snx5 Sorting nexin, Danio rerio

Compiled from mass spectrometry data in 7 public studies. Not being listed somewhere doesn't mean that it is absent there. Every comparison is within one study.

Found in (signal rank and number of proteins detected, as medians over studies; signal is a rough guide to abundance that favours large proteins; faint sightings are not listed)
atrium | rank 1300 of 5300 (1 study)
endothelial cells | rank 940 of 2000 (1 study)
ventricle | rank 1700 of 5000 (1 study)
liver | rank 1900 of 5200 (1 study)
eye | rank 1600 of 2700 (1 study)
larva | rank 3100 of 6000 (1 study)
larval trunk | rank 3100 of 5700 (1 study)
PAC2 cells | rank 4200 of 6400 (1 study)